== Proteome of small extracellular vesicles from non-cancerous human ovarian surface epithelial, omental and foreskin fibroblast cell lines (1 to 392 of 1570) ==

Small extracellular vesicles (under about 200 nm) were collected from cultured non-cancerous human cell lines: two ovarian surface epithelial lines (HOSE1, HOSE2), a foreskin fibroblast line (HFF2) and an omental line (MTK). They served as controls for vesicles released by high-grade serous ovarian carcinoma lines. Vesicles were separated by size through sequential centrifugation, with small vesicles pelleted by ultracentrifugation after larger particles were removed.

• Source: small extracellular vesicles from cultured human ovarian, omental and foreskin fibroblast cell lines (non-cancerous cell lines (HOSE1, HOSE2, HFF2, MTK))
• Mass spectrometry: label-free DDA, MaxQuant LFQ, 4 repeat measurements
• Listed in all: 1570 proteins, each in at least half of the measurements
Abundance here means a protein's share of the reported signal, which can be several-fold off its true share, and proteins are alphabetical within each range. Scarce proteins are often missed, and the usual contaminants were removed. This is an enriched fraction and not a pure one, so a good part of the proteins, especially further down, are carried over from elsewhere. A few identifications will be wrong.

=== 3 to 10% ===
symbol	protein_id	protein	known_location
ACTG1	P63261	Actin, cytoplasmic 2	cytoplasm and cytoskeleton

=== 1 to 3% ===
symbol	accession	protein_name	known_location
ANXA5	P08758	Annexin A5	
CD59	P13987	CD59 glycoprotein	cell membrane and secreted
CD81	P60033	CD81 antigen	cell membrane and basolateral cell membrane
CORO1B	Q9BR76	Coronin-1B	cytoplasm and cytoskeleton
CSE1L	P55060	Exportin-2	cytoplasm and nucleus
H2AC18/H2AC20/H2AC11/…	Q6FI13	Histone H2A type 2-A	nucleus and chromosome
H2BC3/H2BC21/H2BC17/…	P33778	Histone H2B type 1-B	nucleus and chromosome
H3C1/H3-4	P68431	Histone H3.1	nucleus and chromosome
H4C1	P62805	Histone H4	nucleus and chromosome
ITGB1	P05556	Integrin beta-1	cell membrane and cell projection
PTGFRN	Q9P2B2	Prostaglandin F2 receptor negative regulator	endoplasmic reticulum and Golgi
RPS27A/UBC/UBB/…	P62979	Ubiquitin-ribosomal protein eS31 fusion protein	cytoplasm and nucleus
SLC1A5	Q15758	Neutral amino acid transporter B(0)	cell membrane and melanosome
YWHAE	P62258	14-3-3 protein epsilon	nucleus and cytoplasm

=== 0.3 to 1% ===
gene	protein_id	name	known_location
ALDOA	P04075	Fructose-bisphosphate aldolase A	cytoplasm and myofibril
ANPEP	P15144	Aminopeptidase N	cell membrane
ANXA1	P04083	Annexin A1	nucleus and cytoplasm
ANXA2/ANXA2P2	P07355	Annexin A2	secreted and extracellular space
ANXA6	P08133	Annexin A6	cytoplasm and melanosome
ATP2B4	P23634	Plasma membrane calcium-transporting ATPase 4	cell membrane and cell projection
BSG	P35613	Basigin	melanosome and cell membrane
CD151	P48509	CD151 antigen	cell membrane
CD44	P16070	CD44 antigen	cell membrane and cell projection
CD63	P08962	CD63 antigen	cell membrane and lysosome
CD82	P27701	CD82 antigen	cell membrane and cytoplasmic vesicle
CDH13	P55290	Cadherin-13	cell membrane and cytoplasm
CFL1	P23528	Cofilin-1	nucleus and cytoplasm
COL6A1	P12109	Collagen alpha-1(VI) chain	secreted and extracellular space
COL6A2	P12110	Collagen alpha-2(VI) chain	secreted and extracellular space
COL6A3	P12111	Collagen alpha-3(VI) chain	secreted and extracellular space
EDIL3	O43854	EGF-like repeat and discoidin I-like domain-containing protein 3	secreted
EEF1A1/EEF1A1P5	P68104	Elongation factor 1-alpha 1	cytoplasm and nucleus
ENO1	P06733	Alpha-enolase	cytoplasm and cell membrane
GAPDH	P04406	Glyceraldehyde-3-phosphate dehydrogenase	cytoplasm and cytosol
GNAI2	P04899	Guanine nucleotide-binding protein G(i) subunit alpha-2	cytoplasm and cytoskeleton
GNAI3	P08754	Guanine nucleotide-binding protein G(i) subunit alpha-3	cytoplasm and cell membrane
GNB1	P62873	Guanine nucleotide-binding protein G(I)/G(S)/G(T) subunit beta-1	
GNB2	P62879	Guanine nucleotide-binding protein G(I)/G(S)/G(T) subunit beta-2	cytoplasm and perinuclear region
GNB4	Q9HAV0	Guanine nucleotide-binding protein subunit beta-4	
GNG12	Q9UBI6	Guanine nucleotide-binding protein G(I)/G(S)/G(O) subunit gamma-12	cell membrane
H1-2	P16403	Histone H1.2	nucleus and chromosome
H2BC13/H2BC9/H2BC15/…	Q99880	Histone H2B type 1-L	nucleus and chromosome
HLA-A	P04439	HLA class I histocompatibility antigen, A alpha chain	cell membrane and endoplasmic reticulum
HLA-B	P01889	HLA class I histocompatibility antigen, B alpha chain	cell membrane and endoplasmic reticulum
HLA-C	P10321	HLA class I histocompatibility antigen, C alpha chain	cell membrane and endoplasmic reticulum
HSPA8	P11142	Heat shock cognate 71 kDa protein	cytoplasm and melanosome
ITGA2	P17301	Integrin alpha-2	membrane
ITGA5	P08648	Integrin alpha-5	cell membrane and cell junction
LDHA	P00338	L-lactate dehydrogenase A chain	cytoplasm
LGALS1	P09382	Galectin-1	secreted and extracellular space
MFGE8	Q08431	Lactadherin	membrane and secreted
MSN	P26038	Moesin	cell membrane and cytoplasm
NRP1	O14786	Neuropilin-1	secreted and mitochondrion
NT5E	P21589	5'-nucleotidase	cell membrane
PFN1	P07737	Profilin-1	cytoplasm and cytoskeleton
PKM	P14618	Pyruvate kinase PKM	cytoplasm and nucleus
PPIA	P62937	Peptidyl-prolyl cis-trans isomerase A	cytoplasm and secreted
RAC1	P63000	Ras-related C3 botulinum toxin substrate 1	cell membrane and melanosome
RALA	P11233	Ras-related protein Ral-A	cell membrane and cleavage furrow
RAP1B/RAP1BL	P61224	Ras-related protein Rap-1b	cell membrane and cytoplasm
SDCBP	O00560	Syntenin-1	cell junction and focal adhesion
SLC38A2	Q96QD8	Sodium-coupled neutral amino acid symporter 2	cell membrane
SLC3A2	P08195	Amino acid transporter heavy chain SLC3A2	apical cell membrane and cell membrane
TAOK3	Q9H2K8	Serine/threonine-protein kinase TAO3	cytoplasm and cell membrane
THY1	P04216	Thy-1 membrane glycoprotein	cell membrane
YWHAZ	P63104	14-3-3 protein zeta/delta	cytoplasm and melanosome

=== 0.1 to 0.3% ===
gene_name	protein_id	name	known_location
ADAM10	O14672	Disintegrin and metalloproteinase domain-containing protein 10	cell membrane and Golgi
AHCYL1	O43865	S-adenosylhomocysteine hydrolase-like protein 1	endoplasmic reticulum and cytoplasm
AKR1B1	P15121	Aldo-keto reductase family 1 member B1	cytoplasm
ALCAM	Q13740	CD166 antigen	cell membrane and cell projection
ARF1	P84077	ADP-ribosylation factor 1	Golgi and synapse
ARHGDIA	P52565	Rho GDP-dissociation inhibitor 1	cytoplasm
ATP1A1	P05023	Sodium/potassium-transporting ATPase subunit alpha-1	cell membrane and basolateral cell membrane
ATP1B3	P54709	Sodium/potassium-transporting ATPase subunit beta-3	apical cell membrane and basolateral cell membrane
ATP2B1	P20020	Plasma membrane calcium-transporting ATPase 1	cell membrane and basolateral cell membrane
CAP1	Q01518	Adenylyl cyclase-associated protein 1	cell membrane
CAV1	Q03135	Caveolin-1	Golgi and cell membrane
CD109	Q6YHK3	CD109 antigen	cell membrane
CD276	Q5ZPR3	CD276 antigen	membrane
CD9	P21926	CD9 antigen	cell membrane and membrane
CD99	P14209	CD99 antigen	membrane
CDC42	P60953	Cell division control protein 42 homolog	cell membrane and cytoplasm
CDCP1	Q9H5V8	CUB domain-containing protein 1	cell membrane and secreted
CDH2	P19022	Cadherin-2	cell membrane and sarcolemma
CHMP4A	Q9BY43	Charged multivesicular body protein 4a	cytoplasmic vesicle membrane and late endosome membrane
CLIC1	O00299	Chloride intracellular channel protein 1	nucleus and cytoplasm
CLIC4	Q9Y696	Chloride intracellular channel protein 4	cytoplasm and cytoskeleton
CLTC	Q00610	Clathrin heavy chain 1	cytoplasmic vesicle membrane and membrane
CTNNA1	P35221	Catenin alpha-1	cytoplasm and cytoskeleton
CTNNB1	P35222	Catenin beta-1	cytoplasm and nucleus
CTNND1	O60716	Catenin delta-1	cell junction and adherens junction
DLG1	Q12959	Disks large homolog 1	cell membrane and basolateral cell membrane
DPP4	P27487	Dipeptidyl peptidase 4	secreted and cell membrane
DSG2	Q14126	Desmoglein-2	cell membrane and cell junction
DSTN	P60981	Destrin	
EEF2	P13639	Elongation factor 2	cytoplasm and nucleus
EHD1	Q9H4M9	EH domain-containing protein 1	recycling endosome membrane and early endosome membrane
EHD2	Q9NZN4	EH domain-containing protein 2	cell membrane and membrane
ENG	P17813	Endoglin	cell membrane
EPHA2	P29317	Ephrin type-A receptor 2	cell membrane and cell projection
EVA1A	Q9H8M9	Protein eva-1 homolog A	endoplasmic reticulum and lysosome
EVA1B	Q9NVM1	Protein eva-1 homolog B	membrane
FAP	Q12884	Prolyl endopeptidase FAP	cell surface and cell membrane
FARP1	Q9Y4F1	FERM, ARHGEF and pleckstrin domain-containing protein 1	cell membrane and synapse
FN1	P02751	Fibronectin	secreted and extracellular space
FTH1	P02794	Ferritin heavy chain	cytoplasm and lysosome
GDI2	P50395	Rab GDP dissociation inhibitor beta	cytoplasm and membrane
GNA11	P29992	Guanine nucleotide-binding protein subunit alpha-11	cell membrane and cytoplasm
GNAS	P63092	Guanine nucleotide-binding protein G(s) subunit alpha isoforms short	cell membrane
GSTP1	P09211	Glutathione S-transferase P	cytoplasm and mitochondrion
H1-5	P16401	Histone H1.5	nucleus and chromosome
H2AZ2/H2AZ1	Q71UI9	Histone H2A.V	nucleus and chromosome
H3-7	Q5TEC6	Histone H3-7	nucleus and chromosome
HSP90AA1	P07900	Heat shock protein HSP 90-alpha	nucleus and cytoplasm
HSP90AB1	P08238	Heat shock protein HSP 90-beta	cytoplasm and melanosome
HSPA6	P17066	Heat shock 70 kDa protein 6	
IGSF8	Q969P0	Immunoglobulin superfamily member 8	cell membrane
ITGA1	P56199	Integrin alpha-1	membrane
ITGA3	P26006	Integrin alpha-3	cell membrane and cell projection
ITGAV	P06756	Integrin alpha-V	cell membrane and cell junction
ITGB3	P05106	Integrin beta-3	cell membrane and cell projection
KRAS	P01116	GTPase KRas	cell membrane and endomembrane system
LAMP1	P11279	Lysosome-associated membrane glycoprotein 1	lysosome and endosome membrane
LDHB	P07195	L-lactate dehydrogenase B chain	cytoplasm and mitochondrion
LHFPL2	Q6ZUX7	LHFPL tetraspan subfamily member 2 protein	membrane
MARCKS	P29966	Myristoylated alanine-rich C-kinase substrate	cell membrane and cytoplasm
MIF	P14174	Macrophage migration inhibitory factor	secreted and cytoplasm
MMP14	P50281	Matrix metalloproteinase-14	cell membrane and melanosome
MMP2	P08253	72 kDa type IV collagenase	secreted and extracellular space
MPZL1	O95297	Myelin protein zero-like protein 1	membrane
MRGPRF	Q96AM1	Mas-related G-protein coupled receptor member F	cell membrane
MVP	Q14764	Major vault protein	cytoplasm and nucleus
MYADM	Q96S97	Myeloid-associated differentiation marker	membrane
NCAM1	P13591	Neural cell adhesion molecule 1	cell membrane and secreted
NME1	P15531	Nucleoside diphosphate kinase A	cytoplasm and nucleus
NPTN	Q9Y639	Neuroplastin	cell membrane and postsynaptic density
PDCD6IP	Q8WUM4	Programmed cell death 6-interacting protein	cytoplasm and cytosol
PGAM1	P18669	Phosphoglycerate mutase 1	
PGK1	P00558	Phosphoglycerate kinase 1	cytoplasm and cytosol
PLAUR	Q03405	Urokinase plasminogen activator surface receptor	cell membrane and cell projection
PLP2	Q04941	Proteolipid protein 2	membrane
PLXNB2	O15031	Plexin-B2	cell membrane
PRDX1	Q06830	Peroxiredoxin-1	cytoplasm and melanosome
PRDX6	P30041	Peroxiredoxin-6	cytoplasm and lysosome
PRNP	P04156	Major prion protein	cell membrane and Golgi
RAB10	P61026	Ras-related protein Rab-10	cytoplasmic vesicle membrane and Golgi
RAB1A	P62820	Ras-related protein Rab-1A	Golgi and endoplasmic reticulum
RAB35	Q15286	Ras-related protein Rab-35	cell membrane and membrane
RAB6A	P20340	Ras-related protein Rab-6A	Golgi and cytoplasmic vesicle
RAB7A	P51149	Ras-related protein Rab-7a	cytoplasmic vesicle and phagosome membrane
RFTN1	Q14699	Raftlin	cell membrane and cytoplasm
RHOA	P61586	Transforming protein RhoA	cell membrane and cytoplasm
RHOG	P84095	Rho-related GTP-binding protein RhoG	cell membrane
RPS16	P62249	Small ribosomal subunit protein uS9	cytoplasm and nucleus
RRAS	P10301	Ras-related protein R-Ras	cell membrane
S100A11	P31949	Protein S100-A11	cytoplasm and nucleus
S100A6	P06703	Protein S100-A6	nucleus and cytoplasm
SERPINE2	P07093	Glia-derived nexin	secreted and extracellular space
SFN	P31947	14-3-3 protein sigma	cytoplasm and nucleus
SLC16A1	P53985	Monocarboxylate transporter 1	cell membrane and basolateral cell membrane
SLC16A3	O15427	Monocarboxylate transporter 4	cell membrane and basolateral cell membrane
SLC1A4	P43007	Neutral amino acid transporter A	membrane and melanosome
SLC2A1	P11166	Solute carrier family 2, facilitated glucose transporter member 1	cell membrane and melanosome
SLC39A14	Q15043	Metal cation symporter ZIP14	cell membrane and apical cell membrane
SLC44A1	Q8WWI5	Choline transporter-like protein 1	cell membrane and mitochondrion
SLC44A2	Q8IWA5	Choline transporter-like protein 2	cell membrane and mitochondrion
SLC7A5	Q01650	Large neutral amino acids transporter small subunit 1	apical cell membrane and cell membrane
SMC4	Q9NTJ3	Structural maintenance of chromosomes protein 4	nucleus and cytoplasm
STOM	P27105	Stomatin	cell membrane and cytoplasm
STX2	P32856	Syntaxin-2	membrane
TAGLN	Q01995	Transgelin	cytoplasm
TNFRSF10D	Q9UBN6	Tumor necrosis factor receptor superfamily member 10D	membrane
TPI1	P60174	Triosephosphate isomerase	cytoplasm
TSPAN14	Q8NG11	Tetraspanin-14	cell membrane
TSPAN4	O14817	Tetraspanin-4	cell membrane
TSPAN9	O75954	Tetraspanin-9	membrane
TUBA1B	P68363	Tubulin alpha-1B chain	cytoplasm and cytoskeleton
TUBB	P07437	Tubulin beta chain	cytoplasm and cytoskeleton
TUBB2B	Q9BVA1	Tubulin beta-2B chain	cytoplasm and cytoskeleton
TUBB4B	P68371	Tubulin beta-4B chain	cytoplasm and cytoskeleton
TXN	P10599	Thioredoxin	nucleus and cytoplasm
UCHL1	P09936	Ubiquitin carboxyl-terminal hydrolase isozyme L1	cytoplasm and endoplasmic reticulum
VCL	P18206	Vinculin	cell membrane and cell junction
VIM	P08670	Vimentin	cytoplasm and cytoskeleton
VPS28	Q9UK41	Vacuolar protein sorting-associated protein 28 homolog	cell membrane and late endosome membrane
WDR1	O75083	WD repeat-containing protein 1	cytoplasm and cytoskeleton
YWHAB	P31946	14-3-3 protein beta/alpha	cytoplasm and melanosome
YWHAG	P61981	14-3-3 protein gamma	cytoplasm and cytosol
YWHAH	Q04917	14-3-3 protein eta	
YWHAQ	P27348	14-3-3 protein theta	cytoplasm

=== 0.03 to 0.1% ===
gene	protein_id	name	known_location
ABI1	Q8IZP0	Abl interactor 1	cytoplasm and nucleus
ACSL4	O60488	Long-chain-fatty-acid--CoA ligase 4	mitochondrion and peroxisome
ACTN4	O43707	Alpha-actinin-4	nucleus and cytoplasm
ACTR2	P61160	Actin-related protein 2	cytoplasm and cytoskeleton
ACTR3	P61158	Actin-related protein 3	cytoplasm and cytoskeleton
ADAM9	Q13443	Disintegrin and metalloproteinase domain-containing protein 9	cell membrane and secreted
ADGRE5	P48960	Adhesion G protein-coupled receptor E5	cell membrane and secreted
AHNAK	Q09666	Neuroblast differentiation-associated protein AHNAK	nucleus
AIDA	Q96BJ3	Axin interactor, dorsalization-associated protein	
ALDOC	P09972	Fructose-bisphosphate aldolase C	
ANO6	Q4KMQ2	Anoctamin-6	cell membrane
ANXA11	P50995	Annexin A11	cytoplasm and melanosome
ANXA4	P09525	Annexin A4	zymogen granule membrane
ANXA7	P20073	Annexin A7	
ARF4	P18085	ADP-ribosylation factor 4	Golgi and membrane
ARF6	P62330	ADP-ribosylation factor 6	cytoplasm and cytosol
ATP1B1	P05026	Sodium/potassium-transporting ATPase subunit beta-1	cell membrane and apical cell membrane
B2M	P61769	Beta-2-microglobulin	secreted and cell surface
BASP1	P80723	Brain acid soluble protein 1	cell membrane and cell projection
BDKRB2	P30411	B2 bradykinin receptor	cell membrane
BST1	Q10588	ADP-ribosyl cyclase/cyclic ADP-ribose hydrolase 2	cell membrane
CAB39	Q9Y376	Calcium-binding protein 39	cytoplasm
CACNA2D1	P54289	Voltage-dependent calcium channel subunit alpha-2/delta-1	membrane and cell membrane
CAPNS1	P04632	Calpain small subunit 1	cytoplasm and cell membrane
CAPZA1	P52907	F-actin-capping protein subunit alpha-1	cytoplasm and cytoskeleton
CAPZA2	P47755	F-actin-capping protein subunit alpha-2	
CAPZB	P47756	F-actin-capping protein subunit beta	cytoplasm and cytoskeleton
CASK	O14936	Peripheral plasma membrane protein CASK	nucleus and cytoplasm
CD200	P41217	OX-2 membrane glycoprotein	cell membrane
CD46	P15529	Membrane cofactor protein	cytoplasmic vesicle and secretory vesicle
CD47	Q08722	Leukocyte surface antigen CD47	cell membrane
CD55	P08174	Complement decay-accelerating factor	cell membrane and secreted
CDH11	P55287	Cadherin-11	cell membrane
CDK4	P11802	Cyclin-dependent kinase 4	cytoplasm and nucleus
CFL2	Q9Y281	Cofilin-2	nucleus and cytoplasm
CHMP1B	Q7LBR1	Charged multivesicular body protein 1b	cytoplasm and cytosol
CHMP2A	O43633	Charged multivesicular body protein 2a	late endosome membrane and nucleus
CHMP4B	Q9H444	Charged multivesicular body protein 4b	cytoplasm and cytosol
CHP1	Q99653	Calcineurin B homologous protein 1	nucleus and cytoplasm
CLDN11	O75508	Claudin-11	cell junction and tight junction
CLDND1	Q9NY35	Claudin domain-containing protein 1	cell junction and tight junction
CNP	P09543	2',3'-cyclic-nucleotide 3'-phosphodiesterase	membrane and melanosome
COL1A1	P02452	Collagen alpha-1(I) chain	secreted and extracellular space
COTL1	Q14019	Coactosin-like protein	cytoplasm and cytoskeleton
CPNE3	O75131	Copine-3	nucleus and cytoplasm
CSRP1	P21291	Cysteine and glycine-rich protein 1	nucleus
CTNNA2	P26232	Catenin alpha-2	cell membrane and cytoplasm
CYBRD1	Q53TN4	Plasma membrane ascorbate-dependent reductase CYBRD1	cell membrane and apical cell membrane
CYFIP1	Q7L576	Cytoplasmic FMR1-interacting protein 1	cytoplasm and perinuclear region
DCN	P07585	Decorin	secreted and extracellular space
DIP2B	Q9P265	Disco-interacting protein 2 homolog B	cell projection and dendrite
ECE1	P42892	Endothelin-converting enzyme 1	cell membrane
EGFR	P00533	Epidermal growth factor receptor	cell membrane and endoplasmic reticulum
EHD4	Q9H223	EH domain-containing protein 4	early endosome membrane and recycling endosome membrane
EIF4A1	P60842	Eukaryotic initiation factor 4A-I	cytoplasm and perinuclear region
EIF5A/EIF5AL1	P63241	Eukaryotic translation initiation factor 5A-1	cytoplasm and nucleus
EPB41L2	O43491	Band 4.1-like protein 2	cytoplasm and cytoskeleton
EPHB2	P29323	Ephrin type-B receptor 2	cell membrane and cell projection
EZR	P15311	Ezrin	apical cell membrane and cell projection
FAM234A	Q9H0X4	Protein FAM234A	membrane
FAS	P25445	Tumor necrosis factor receptor superfamily member 6	cell membrane and membrane raft
FAT1	Q14517	Protocadherin Fat 1	cell membrane and nucleus
FERMT2	Q96AC1	Fermitin family homolog 2	cytoplasm and cell cortex
FKBP1A	P62942	Peptidyl-prolyl cis-trans isomerase FKBP1A	cytoplasm and cytosol
FLNA	P21333	Filamin-A	cytoplasm and cell cortex
FMNL2	Q96PY5	Formin-like protein 2	cytoplasm
FSCN1	Q16658	Fascin	cytoplasm and cytosol
FTL	P02792	Ferritin light chain	cytoplasmic vesicle and autophagosome
GIPC1	O14908	PDZ domain-containing protein GIPC1	cytoplasm and membrane
GJA1	P17302	Gap junction alpha-1 protein	cell membrane and cell junction
GLIPR2	Q9H4G4	Golgi-associated plant pathogenesis-related protein 1	Golgi
GNA13	Q14344	Guanine nucleotide-binding protein subunit alpha-13	cell membrane and melanosome
GNAI1	P63096	Guanine nucleotide-binding protein G(i) subunit alpha-1	nucleus and cytoplasm
GNAQ	P50148	Guanine nucleotide-binding protein G(q) subunit alpha	cell membrane and Golgi
GOLGA7	Q7Z5G4	Golgin subfamily A member 7	Golgi
GPC1	P35052	Glypican-1	cell membrane and endosome
GPI	P06744	Glucose-6-phosphate isomerase	cytoplasm and secreted
GSTO1	P78417	Glutathione S-transferase omega-1	cytoplasm and cytosol
H1-4	P10412	Histone H1.4	nucleus and chromosome
H2AX/H2AC1	P16104	Histone H2AX	nucleus and chromosome
H3-3A	P84243	Histone H3.3	nucleus and chromosome
HRAS	P01112	GTPase HRas	cell membrane and Golgi
HSPA1A/HSPA1B	P0DMV8	Heat shock 70 kDa protein 1A	cytoplasm and nucleus
HSPA5	P11021	Endoplasmic reticulum chaperone BiP	endoplasmic reticulum and melanosome
HSPB1	P04792	Heat shock protein beta-1	cytoplasm and nucleus
HTRA1	Q92743	Serine protease HTRA1	cell membrane and secreted
ICAM1	P05362	Intercellular adhesion molecule 1	membrane
IDE	P14735	Insulin-degrading enzyme	cytoplasm and cytosol
ILK	Q13418	Scaffold protein ILK	cell junction and focal adhesion
IST1	P53990	IST1 homolog	cytoplasmic vesicle and cytoplasm
ITGA11	Q9UKX5	Integrin alpha-11	membrane
ITGA4	P13612	Integrin alpha-4	membrane
ITGB5	P18084	Integrin beta-5	cell membrane
JUP	P14923	Junction plakoglobin	cell junction and adherens junction
KLC1	Q07866	Kinesin light chain 1	cell projection and growth cone
LAMP2	P13473	Lysosome-associated membrane glycoprotein 2	lysosome and endosome membrane
LGALS3BP	Q08380	Galectin-3-binding protein	secreted and extracellular space
LIMS1	P48059	LIM and senescent cell antigen-like-containing domain protein 1	cell junction and focal adhesion
LIN7C	Q9NUP9	Protein lin-7 homolog C	cell membrane and basolateral cell membrane
LYN	P07948	Tyrosine-protein kinase Lyn	cell membrane and nucleus
MAP2K1	Q02750	Dual specificity mitogen-activated protein kinase kinase 1	cytoplasm and cytoskeleton
MAP4K4	O95819	Mitogen-activated protein kinase kinase kinase kinase 4	cytoplasm
MCAM	P43121	Cell surface glycoprotein MUC18	membrane
MDH1	P40925	Malate dehydrogenase, cytoplasmic	cytoplasm and cytosol
MME	P08473	Neprilysin	cell membrane
MOB1A	Q9H8S9	MOB kinase activator 1A	
MTHFD1	P11586	C-1-tetrahydrofolate synthase, cytoplasmic	cytoplasm
MVB12A	Q96EY5	Multivesicular body subunit 12A	cytoplasm and nucleus
MYL6	P60660	Myosin light polypeptide 6	
MYO1C	O00159	Unconventional myosin-Ic	cytoplasm and nucleus
MYOF	Q9NZM1	Myoferlin	cell membrane and nucleus
NCKAP1	Q9Y2A7	Nck-associated protein 1	cell membrane and cell projection
NCSTN	Q92542	Nicastrin	membrane and cytoplasmic vesicle membrane
NECTIN2	Q92692	Nectin-2	cell membrane
NIBAN1	Q9BZQ8	Protein Niban 1	cytoplasm and membrane
NIBAN2	Q96TA1	Protein Niban 2	cytoplasm and cytosol
NME2	P22392	Nucleoside diphosphate kinase B	cytoplasm and cell projection
NNMT	P40261	Nicotinamide N-methyltransferase	cytoplasm
PARK7	Q99497	Parkinson disease protein 7	cell membrane and cytoplasm
PARVA	Q9NVD7	Alpha-parvin	cell junction and focal adhesion
PCBP1	Q15365	Poly(rC)-binding protein 1	nucleus and cytoplasm
PDCD10	Q9BUL8	Programmed cell death protein 10	cytoplasm and Golgi
PDCD6	O75340	Programmed cell death protein 6	endoplasmic reticulum and cytoplasmic vesicle
PDGFRB	P09619	Platelet-derived growth factor receptor beta	cell membrane and cytoplasmic vesicle
PEBP1	P30086	Phosphatidylethanolamine-binding protein 1	cytoplasm
PLAU	P00749	Urokinase-type plasminogen activator	secreted
PLSCR3	Q9NRY6	Phospholipid scramblase 3	mitochondrion and nucleus
PLXNA1	Q9UIW2	Plexin-A1	cell membrane
PSMA4	P25789	Proteasome subunit alpha type-4	cytoplasm and nucleus
PSME2	Q9UL46	Proteasome activator complex subunit 2	
PTK7	Q13308	Inactive tyrosine-protein kinase 7	membrane and cell junction
PTPN12	Q05209	Tyrosine-protein phosphatase non-receptor type 12	cytoplasm and cell junction
PTPRK	Q15262	Receptor-type tyrosine-protein phosphatase kappa	cell junction and adherens junction
PTTG1IP	P53801	Pituitary tumor-transforming gene 1 protein-interacting protein	membrane and cytoplasm
PVR	P15151	Poliovirus receptor	cell membrane and secreted
QARS1	P47897	Glutamine--tRNA ligase	cytoplasm and cytosol
QSOX1	O00391	Sulfhydryl oxidase 1	Golgi and secreted
RAB11B	Q15907	Ras-related protein Rab-11B	recycling endosome membrane and cytoplasmic vesicle
RAB13	P51153	Ras-related protein Rab-13	cell membrane and cytoplasmic vesicle membrane
RAB1B	Q9H0U4	Ras-related protein Rab-1B	cytoplasm and membrane
RAB23	Q9ULC3	Ras-related protein Rab-23	cell membrane and cytoplasm
RAB2A	P61019	Ras-related protein Rab-2A	endoplasmic reticulum and melanosome
RAB5C	P51148	Ras-related protein Rab-5C	cell membrane and early endosome membrane
RAB8A	P61006	Ras-related protein Rab-8A	cell membrane and Golgi
RAC2	P15153	Ras-related C3 botulinum toxin substrate 2	cytoplasm
RALB	P11234	Ras-related protein Ral-B	cell membrane and midbody
RAN	P62826	GTP-binding nuclear protein Ran	nucleus and cytoplasm
RAP1A	P62834	Ras-related protein Rap-1A	cell membrane and cytoplasm
RAP2B	P61225	Ras-related protein Rap-2b	recycling endosome membrane
RAP2C	Q9Y3L5	Ras-related protein Rap-2c	cytoplasm and recycling endosome membrane
RHOC	P08134	Rho-related GTP-binding protein RhoC	cell membrane and cleavage furrow
RRAS2	P62070	Ras-related protein R-Ras2	cell membrane and Golgi
RSU1	Q15404	Ras suppressor protein 1	
RTN4	Q9NQC3	Reticulon-4	endoplasmic reticulum and cell membrane
S100A10	P60903	Protein S100-A10	
S100A13	Q99584	Protein S100-A13	cytoplasm and secreted
S100A16	Q96FQ6	Protein S100-A16	nucleus and nucleolus
SCARB2	Q14108	Lysosome membrane protein 2	lysosome
SH3BGRL3	Q9H299	SH3 domain-binding glutamic acid-rich-like protein 3	cytoplasm and cytosol
SLC31A1	O15431	High affinity copper uptake protein 1	cell membrane and early endosome membrane
SLC38A1	Q9H2H9	Sodium-coupled neutral amino acid symporter 1	cell membrane
SLC52A2	Q9HAB3	Solute carrier family 52, riboflavin transporter, member 2	cell membrane
SLC5A3	P53794	Sodium/myo-inositol cotransporter	apical cell membrane and basolateral cell membrane
SLC6A6	P31641	Sodium- and chloride-dependent taurine transporter	cell membrane
SLC7A1	P30825	High affinity cationic amino acid transporter 1	cell membrane
SLC7A11	Q9UPY5	Cystine/glutamate transporter	cell membrane and cell projection
SNAP23	O00161	Synaptosomal-associated protein 23	cell membrane and synapse
SOD1	P00441	Superoxide dismutase [Cu-Zn]	cytoplasm and nucleus
STAT1	P42224	Signal transducer and activator of transcription 1-alpha/beta	cytoplasm and nucleus
STX4	Q12846	Syntaxin-4	cell membrane and cell projection
STXBP3	O00186	Syntaxin-binding protein 3	cytoplasm and cytosol
TAGLN2	P37802	Transgelin-2	
TALDO1	P37837	Transaldolase	nucleus and cytoplasm
TAX1BP3	O14907	Tax1-binding protein 3	cytoplasm and nucleus
TFRC	P02786	Transferrin receptor protein 1	cell membrane and melanosome
TGFBI	Q15582	Transforming growth factor-beta-induced protein ig-h3	secreted and extracellular space
TGM2	P21980	Protein-glutamine gamma-glutamyltransferase 2	cytoplasm and cytosol
THBS1	P07996	Thrombospondin-1	secreted and cell surface
TIMP2	P16035	Metalloproteinase inhibitor 2	secreted
TKT	P29401	Transketolase	
TLN1	Q9Y490	Talin-1	cell projection and ruffle membrane
TMBIM1	Q969X1	Protein lifeguard 3	membrane and lysosome
TNC	P24821	Tenascin	secreted and extracellular space
TNFRSF10B	O14763	Tumor necrosis factor receptor superfamily member 10B	membrane
TNFSF4	P23510	Tumor necrosis factor ligand superfamily member 4	membrane
TPBG	Q13641	Trophoblast glycoprotein	cell membrane
TPM4	P67936	Tropomyosin alpha-4 chain	cytoplasm and cytoskeleton
TPT1	P13693	Translationally-controlled tumor protein	cytoplasm
TSG101	Q99816	Tumor susceptibility gene 101 protein	cytoplasm and early endosome membrane
TSPAN6	O43657	Tetraspanin-6	membrane
TTYH3	Q9C0H2	Protein tweety homolog 3	cell membrane
TUBB8	Q3ZCM7	Tubulin beta-8 chain	cytoplasm and cytoskeleton
TXNRD1	Q16881	Thioredoxin reductase 1, cytoplasmic	cytoplasm and nucleus
UBE2N/UBE2NL	P61088	Ubiquitin-conjugating enzyme E2 N	nucleus and cytoplasm
UBE2V2	Q15819	Ubiquitin-conjugating enzyme E2 variant 2	
VAMP3	Q15836	Vesicle-associated membrane protein 3	early endosome membrane and recycling endosome membrane
VAT1	Q99536	Synaptic vesicle membrane protein VAT-1 homolog	cytoplasm and mitochondrion
VPS37B	Q9H9H4	Vacuolar protein sorting-associated protein 37B	late endosome membrane
VPS4A	Q9UN37	Vacuolar protein sorting-associated protein 4A	late endosome membrane and midbody
YES1	P07947	Tyrosine-protein kinase Yes	cell membrane and cytoplasm
ZDHHC5	Q9C0B5	Palmitoyltransferase ZDHHC5	cell membrane and synapse

Tetraspanins and other classic small-vesicle membrane markers rank high, including CD81, CD63, CD82, CD151, CD59 and PTGFRN, along with integrins and the vesicle-binding proteins lactadherin (MFGE8) and EDIL3. Collagen VI chains likely come from the fibroblast line's extracellular matrix. Histones are also prominent, which is common in vesicle pellets and may partly reflect co-isolated chromatin.